Hypothetical lipoprotein (Fjoh_0405) in Flavobacterium johnsoniae

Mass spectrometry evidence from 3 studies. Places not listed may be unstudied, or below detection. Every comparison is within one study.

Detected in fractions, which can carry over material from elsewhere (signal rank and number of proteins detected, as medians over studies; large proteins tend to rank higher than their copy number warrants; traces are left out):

  cultured cells, outer membrane  rank 97 of 1800 (1 study)
  cultured cells, culture medium  rank 88 of 1200 (1 study)
  cultured cells, membranes  rank 100 of 1700 (2 studies, 62 to 150)